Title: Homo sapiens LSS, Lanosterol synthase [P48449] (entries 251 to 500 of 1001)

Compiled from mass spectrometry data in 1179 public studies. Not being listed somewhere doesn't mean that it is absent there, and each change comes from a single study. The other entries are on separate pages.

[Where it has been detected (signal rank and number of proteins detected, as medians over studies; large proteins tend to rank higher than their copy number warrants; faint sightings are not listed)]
- subcutaneous adipose tissue [#1000 of 3100 (4 studies, 860 to 2000)]
- OV231 cells [#1500 of 7200 (1 study)]
- HK-2 cells [#1200 of 4600 (2 studies, 1200 to 1300)]
- cytotrophoblast progenitor cells [#990 of 2900 (1 study)]
- A-498 cells [#1600 of 7400 (1 study)]
- MKL-1 cells (Homo sapiens with Merkel cell polyomavirus) [#1200 of 3900 (1 study)]
- skeletal muscle fibers [#890 of 2300 (6 studies, 280 to 1600)]
- HMy2.C1R cells [#1600 of 7700 (1 study)]
- ReN-derived astrocytes [#890 of 2300 (1 study)]
- HPNE cells [#1300 of 4900 (1 study)]
- GP2d cells [#1500 of 6200 (1 study)]
- MCF10A cells [#1500 of 6000 (8 studies, middle half 1200 to 1500)]
- ovarian clear cell carcinoma cells [#1500 of 6100 (1 study)]
- SK-BR-3 cells [#1400 of 5600 (1 study)]
- HPAC cells [#1500 of 6100 (1 study)]
- giant cell tumor of bone cells [#1600 of 7000 (1 study)]
- U251 cells [#1400 of 5400 (3 studies, 980 to 1500)]
- medulloblastoma tumor [#1700 of 8300 (1 study)]
- skin organoid epidermis [#1600 of 7100 (1 study)]
- patient-derived glioblastoma cells [#1200 of 4100 (1 study)]
- Flp-In T-REx 293 cells [#1800 of 8300 (1 study)]
- PLB-985 cells [#1500 of 5900 (1 study)]
- HFFF-TERT fibroblasts (Homo sapiens with Human betaherpesvirus 5) [#1600 of 7000 (2 studies, 880 to 2400)]
- skeletal muscle myotubes [#1100 of 3400 (2 studies, 540 to 1700)]
- coronary artery endothelial cells [#1300 of 4700 (3 studies, 1300 to 3000)]
- LS174T cells [#1300 of 4700 (2 studies, 1200 to 1500)]
- skin dermal-epidermal junction [#590 of 920 (1 study)]
- Ewing sarcoma xenograft tumors (Homo sapiens with Mus musculus) [#1500 of 5600 (1 study)]
- MOLM-13 cells [#1500 of 5800 (3 studies, 1300 to 1600)]
- foreskin fibroblasts [#1100 of 3000 (3 studies, 430 to 1700)]
- SK-N-BE(2) cells [#1600 of 6600 (2 studies, 1400 to 1800)]
- intracellular in epithelial cells (Pseudomonas aeruginosa with Homo sapiens) [#1300 of 4200 (1 study)]
- EBC-1 cells [#1600 of 7100 (1 study)]
- RT-112 cells [#1000 of 2600 (2 studies, 430 to 1600)]
- monocyte-derived macrophages [#1500 of 5700 (7 studies, 540 to 2400)]
- pluripotent stem cells [#1500 of 5600 (1 study)]
- HFFF2 cells [#1600 of 6700 (1 study)]
- pancreatic islets [#1500 of 5800 (2 studies, 1300 to 1700)]
- KCNR cells [#1800 of 8700 (1 study)]
- EGI-1 cells [#1500 of 5800 (1 study)]
- BT-474 cells [#1500 of 5800 (4 studies, 810 to 2400)]
- pancreatic cancer cells [#1600 of 6300 (3 studies, 980 to 1800)]
- iPSC-derived cardiomyocytes [#1400 of 4600 (8 studies, middle half 1200 to 1600)]
- mesenchymal stem cells [#1400 of 4800 (4 studies, 690 to 1900)]
- SH-SY5Y cells [#1700 of 7500 (13 studies, middle half 1500 to 2200)]
- DU145 cells [#1600 of 6200 (2 studies, 1300 to 1900)]
- midbrain organoids [#1300 of 4400 (2 studies, 1100 to 1600)]
- KM12C cells [#1700 of 6800 (1 study)]
- high-grade glioma [#1400 of 4600 (1 study)]
- TEX cells [#1700 of 6800 (1 study)]
- KARPAS-45 cells [#1200 of 3400 (1 study)]
- UM-UC-3 cells [#1300 of 4100 (2 studies, 770 to 1900)]
- heart left ventricle [#1500 of 5500 (3 studies, 1100 to 1800)]
- liver metastasis [#1700 of 7000 (1 study)]
- myotubes [#1200 of 3700 (2 studies, 1200 to 1300)]
- 293T cells [#1500 of 5400 (2 studies, 1200 to 1800)]
- KBM-7 cells [#1800 of 7500 (1 study)]
- Kasumi-1 cells [#1500 of 5200 (2 studies, 1200 to 1800)]
- HT-29 cells [#1800 of 7100 (6 studies, 1300 to 3500)]
- HFF-1 cells [#1400 of 4700 (4 studies, 1200 to 1800)]
- H460 cells [#1700 of 6500 (1 study)]
- Huh7 cells (Homo sapiens with Zika virus) [#890 of 1800 (1 study)]
- colorectal cancer organoids [#1700 of 6200 (3 studies, 480 to 2000)]
- MRC-5 cells [#1600 of 5900 (1 study)]
- LNCaP AI cells [#1700 of 6700 (1 study)]
- cortical neurons [#980 of 2200 (1 study)]
- macrophages [#1300 of 3600 (2 studies, 860 to 1700)]
- iPS cells [#1300 of 3800 (4 studies, 830 to 2000)]
- bone marrow mesenchymal stromal cells [#1500 of 4800 (2 studies, 1400 to 1500)]
- MDA-MB-435 cells [#960 of 2000 (1 study)]
- SUM159PT cells [#1600 of 5600 (5 studies, 1000 to 3900)]
- tumor pericytes [#1600 of 5600 (1 study)]
- HEL cells [#1600 of 5500 (1 study)]
- urothelial tumoroids [#1300 of 3800 (1 study)]
- monocyte-derived mature dendritic cells (Homo sapiens with Human alphaherpesvirus 1) [#1300 of 3900 (1 study)]
- type 1 skeletal muscle fibers [#930 of 1900 (1 study)]
- skin [#1400 of 4200 (6 studies, 520 to 2500)]
- NUGC cells [#1000 of 2200 (1 study)]
- skin tumor [#1800 of 6500 (1 study)]
- maternal-fetal contact region [#760 of 1200 (1 study)]
- Huh7 cells (Homo sapiens with Poliovirus) [#920 of 1800 (1 study)]
- synovial membrane [#1800 of 7000 (1 study)]
- SK-N-SH cells [#1300 of 3300 (1 study)]
- KM12L4a cells [#1600 of 5600 (1 study)]
- HSB-2 cells [#1300 of 3300 (1 study)]
- jejunal mucosa [#1800 of 6400 (1 study)]
- SW480 cells [#1800 of 6900 (7 studies, 1100 to 2600)]
- MV4-11 cells [#1800 of 6300 (6 studies, 1500 to 2700)]
- interventricular septum [#1600 of 5400 (1 study)]
- placenta [#1100 of 2500 (1 study)]
- medulloblastoma [#2000 of 7700 (2 studies, 1700 to 2200)]
- HEL92.1.7 cells [#1700 of 5800 (1 study)]
- ME-1 cells [#1700 of 5800 (1 study)]
- gastric cancer cell lines [#1900 of 7500 (1 study)]
- SK-OV-3 cells [#1600 of 4900 (2 studies, 1500 to 1600)]
- skeletal muscle [#1300 of 3200 (7 studies, 1000 to 1500)]
- U2OS cells [#1600 of 4800 (20 studies, middle half 1200 to 1900)]
- iPSC-derived skeletal muscle cells [#770 of 1200 (1 study)]
- PEO1 cells [#1800 of 6300 (1 study)]
- carotid artery [#1000 of 2200 (1 study)]
- DLD-1 cells [#1500 of 4200 (8 studies, middle half 1200 to 1700)]
- melanoma [#1900 of 7300 (3 studies, 980 to 1900)]
- ML-2 cells [#1700 of 5800 (1 study)]
- head and neck squamous cell carcinoma tumor [#2200 of 9200 (1 study)]
- hTERT-BJ-5ta fibroblasts [#1100 of 2300 (1 study)]
- brainstem organoids [#1200 of 3000 (1 study)]
- HaCaT cells [#1700 of 5800 (5 studies, 1700 to 2200)]
- MRC-5 cells (Homo sapiens with Simian adenovirus Y25 with Severe acute respiratory syndrome coronavirus 2) [#1800 of 5900 (1 study)]
- KG-1 cells [#1800 of 6000 (1 study)]
- BT-20 cells [#1800 of 6000 (2 studies, 1600 to 2000)]
- HGEK-16 gingival keratinocytes [#1300 of 3100 (1 study)]
- HCT-15 cells [#1700 of 5400 (1 study)]
- OECM-1 cells [#1900 of 6700 (1 study)]
- internal thoracic artery endothelial cells [#1300 of 3000 (1 study)]
- HUVEC-CS cells [#1800 of 5900 (1 study)]
- aortic smooth muscle cells [#1700 of 5300 (1 study)]
- RS4;11 cells [#1800 of 5800 (1 study)]
- HFF-1 cells (Homo sapiens with Human betaherpesvirus 5) [#1600 of 5100 (1 study)]
- HPB-ALL cells [#1300 of 3200 (1 study)]
- urothelial cells (Homo sapiens with BK polyomavirus) [#2000 of 7500 (1 study)]
- PL-21 cells [#1800 of 5700 (1 study)]
- brainstem [#1500 of 4000 (1 study)]
- low-grade serous ovarian cancer cells [#1400 of 3400 (1 study)]
- Ishikawa cells [#1700 of 5400 (2 studies, 1600 to 1800)]
- JHOC-5 cells [#1900 of 6900 (2 studies, 1900 to 2000)]
- chronic lymphocytic leukemia cells [#1300 of 3000 (1 study)]
- T47D cells [#1500 of 4300 (8 studies, middle half 1200 to 1600)]
- kidney cortex [#1800 of 6200 (1 study)]
- dermis [#1200 of 2500 (2 studies, 880 to 1500)]
- colon cancer cells [#1800 of 6100 (1 study)]
- fibroblasts (Homo sapiens with Murine respirovirus) [#2000 of 7300 (1 study)]
- HGEK-16 gingival keratinocytes (Homo sapiens with Aggregatibacter actinomycetemcomitans) [#1400 of 3300 (1 study)]
- cardiac endothelial cells [#2200 of 8400 (1 study)]
- MO3.13 cells [#1200 of 2400 (2 studies, 650 to 1700)]
- HGEK-16 gingival keratinocytes (Homo sapiens with Aggregatibacter aphrophilus) [#1400 of 3300 (1 study)]
- H226 cells [#1300 of 3100 (1 study)]
- HUVEC [#1900 of 6300 (6 studies, 1100 to 3600)]
- SK-HEP-1 cells [#1400 of 3600 (1 study)]
- AC16 cells [#1900 of 6500 (2 studies, 1800 to 2100)]
- visceral adipose tissue [#1200 of 2400 (2 studies, 1000 to 1300)]
- hESC-derived organoids [#2000 of 7200 (1 study)]
- 451Lu cells [#1500 of 4000 (1 study)]
- PC-3 cells [#1800 of 5800 (10 studies, middle half 1100 to 2000)]
- SK-MEL-2 cells [#2000 of 6600 (1 study)]
- 786-O cells [#1100 of 2200 (1 study)]
- LUHMES cells [#1700 of 4700 (2 studies, 1400 to 2000)]
- MDA-MB-231-LM2 cells [#1800 of 5600 (1 study)]
- BE(2)-C cells [#2100 of 7400 (1 study)]
- T-ALL cells [#1700 of 4800 (2 studies, 1100 to 2300)]
- HGEK-16 gingival keratinocytes (Homo sapiens with Aggregatibacter aphrophilus with Aggregatibacter actinomycetemcomitans) [#1400 of 3300 (1 study)]
- MDA-MB-231 cells [#1700 of 4900 (31 studies, middle half 1300 to 2000)]
- liver endothelial cells [#2200 of 8400 (1 study)]
- microglia [#2100 of 7200 (1 study)]
- HPAF-II cells [#1700 of 4900 (1 study)]
- brain [#1700 of 5100 (3 studies, 1100 to 2500)]
- urothelial cells [#2100 of 7500 (1 study)]
- HMC3 cells [#2200 of 8100 (2 studies, 2100 to 2300)]
- heart [#1600 of 4200 (3 studies, 1000 to 1900)]
- type 2 skeletal muscle fibers [#1100 of 1900 (1 study)]
- C-28/I2 cells [#1500 of 3800 (1 study)]
- Huh1 cells [#1900 of 5900 (2 studies, 1700 to 2000)]
- A2780 cells [#2100 of 7300 (3 studies, 660 to 3600)]
- SK-MEL-28 cells [#2600 of 11000 (1 study)]
- U1 cells (Homo sapiens with Human immunodeficiency virus 1) [#2000 of 6400 (1 study)]
- ERα-CALUX cells [#1700 of 4700 (1 study)]
- SK-N-SH cells (Homo sapiens with Japanese encephalitis virus) [#1400 of 3200 (1 study)]
- HEK293 cells [#2000 of 6600 (39 studies, middle half 1700 to 2600)]
- iPSC-derived myoblasts [#1900 of 5700 (1 study)]
- myocardium [#1300 of 2800 (1 study)]
- SK-N-BE(2) cells (Homo sapiens with Human alphaherpesvirus 3) [#1900 of 5600 (1 study)]
- CCRF-CEM cells [#1500 of 3600 (1 study)]
- aortic endothelial cells [#2000 of 6100 (2 studies, 590 to 3400)]
- A549 cells (Homo sapiens with Severe acute respiratory syndrome coronavirus 2) [#1500 of 3600 (3 studies, 620 to 2100)]
- exocrine pancreas parenchyma [#1900 of 5900 (1 study)]
- HEK293 Flp-In cells [#2300 of 8400 (1 study)]
- colon [#1700 of 4400 (5 studies, 950 to 2800)]
- WPMY-1 cells [#1400 of 3100 (1 study)]
- adipose-derived stem cells [#1400 of 3100 (1 study)]
- fibroblasts (Homo sapiens with human cytomegalovirus) [#2100 of 6600 (1 study)]
- HFFF-TERT fibroblasts [#2100 of 6900 (2 studies, 1200 to 3000)]
- DKFZ-BT66 cells [#1900 of 5700 (1 study)]
- luminal progenitor cells [#2000 of 5800 (1 study)]
- blood outgrowth endothelial cells [#2300 of 8300 (1 study)]
- NBL-S cells [#1600 of 3900 (1 study)]
- Mono-Mac-6 cells [#2000 of 6000 (1 study)]
- K562 cells [#2000 of 6100 (21 studies, middle half 1400 to 2200)]
- OE33 cells [#1900 of 5500 (1 study)]
- A549 cells [#2100 of 6500 (24 studies, middle half 1800 to 2700)]
- U937 cells [#2000 of 5800 (5 studies, 1600 to 3000)]
- SW620 cells [#2100 of 6500 (5 studies, 1400 to 2500)]
- neural stem cell spheroids [#1300 of 2600 (1 study)]
- muscle-tendon tissue [#1400 of 3000 (1 study)]
- OV81.2 cells [#2200 of 7200 (1 study)]
- umbilical vein endothelial cells [#1900 of 5400 (5 studies, 900 to 3100)]
- ALL-SIL cells [#1500 of 3300 (1 study)]
- SUP-T1 cells [#1500 of 3100 (1 study)]
- testis [#1600 of 3900 (2 studies, 1200 to 2000)]
- UT-7 cells [#2000 of 5900 (1 study)]
- choroid plexus organoids [#2100 of 6300 (1 study)]
- diffuse intrinsic pontine glioma cells [#1300 of 2600 (1 study)]
- kidney tubulointerstitium [#2200 of 6800 (1 study)]
- substantia nigra [#1900 of 5000 (2 studies, 1300 to 2500)]
- aortic valve [#1600 of 3800 (1 study)]
- 22Rv1 cells [#1900 of 5100 (8 studies, middle half 1500 to 2000)]
- lung [#1800 of 4700 (7 studies, 1400 to 3000)]
- H1299 cells [#2300 of 7500 (2 studies, 1500 to 3100)]
- OVCAR-8 cells [#2100 of 6300 (2 studies, 1000 to 3300)]
- colon mucosa [#1800 of 4200 (3 studies, 1600 to 2100)]
- mature monocyte-derived dendritic cells (Homo sapiens with human herpesvirus 2) [#1700 of 3800 (1 study)]
- OCI-AML2 cells [#2000 of 5200 (2 studies, 1400 to 2600)]
- articular chondrocytes [#2300 of 7200 (1 study)]
- SU-DIPGXIII cells [#1400 of 2600 (1 study)]
- SK-N-SH cells (Homo sapiens with West Nile virus) [#1500 of 3200 (1 study)]
- BJ-5ta cells [#2200 of 6400 (1 study)]
- jejunal enterocytes [#2100 of 6200 (1 study)]
- monocyte-derived mature dendritic cells (Homo sapiens with Human alphaherpesvirus 2) [#1700 of 3900 (1 study)]
- RCC4 cells [#2200 of 6300 (1 study)]
- QBI-293 cells [#2300 of 7000 (1 study)]
- stem cell-derived islets [#1900 of 4700 (1 study)]
- SKOV3-IP1 cells [#2200 of 6300 (1 study)]
- MEG-01 cells [#2400 of 7300 (2 studies, 2300 to 2400)]
- peripheral blood mononuclear cells [#2200 of 6100 (4 studies, 1700 to 3300)]
- HFFF-TERT fibroblasts (Homo sapiens with Vaccinia virus) [#2300 of 6900 (2 studies, 1300 to 3300)]
- DKFZ-BT40 cells [#2100 of 5600 (1 study)]
- intermediate monocytes [#1800 of 4100 (1 study)]
- RPTEC/TERT1 cells [#1600 of 3300 (2 studies, 1400 to 1800)]
- mammary xenograft tumor (Homo sapiens with Mus musculus) [#2500 of 8100 (1 study)]
- lung tumor [#2300 of 6600 (3 studies, 1900 to 3000)]
- ovary [#1700 of 3600 (2 studies, 1500 to 1900)]
- colorectal tumor [#2200 of 6100 (3 studies, 1600 to 2300)]
- neuroblastoma cells [#1700 of 3800 (1 study)]
- HEK293T cells [#2100 of 5700 (35 studies, middle half 1900 to 2500)]
- HepaRG cells [#1300 of 2200 (3 studies, 1100 to 1400)]
- LOUCY cells [#1700 of 3600 (1 study)]
- LPS141 cells [#2300 of 6600 (1 study)]
- IGROV1 cells [#2000 of 5200 (1 study)]
- right atrial appendage [#1800 of 3900 (1 study)]
- HFE cells [#1200 of 1700 (1 study)]
- SK-MEL-147 cells [#2500 of 8000 (1 study)]
- HD-MB03 cells [#1900 of 4300 (2 studies)]
- naive pluripotent stem cells [#1900 of 4300 (1 study)]
- iPSC-derived cardiomyocyte differentiation culture [#1900 of 4400 (1 study)]
- HFF cells infected with parasites (Toxoplasma gondii with Homo sapiens) [#1800 of 4000 (1 study)]
- HepAD38 cells [#1900 of 4400 (1 study)]
- MM6 cells [#2200 of 5900 (1 study)]
- THP-1 macrophages [#2100 of 5500 (6 studies, 1400 to 3100)]
- oral squamous cell carcinoma [#1900 of 4600 (1 study)]
- bone marrow plasma cells [#2000 of 4900 (2 studies, 2000 to 2100)]
- dental pulp stem cells [#1900 of 4400 (1 study)]
- trophectoderm-like cells [#2700 of 8600 (1 study)]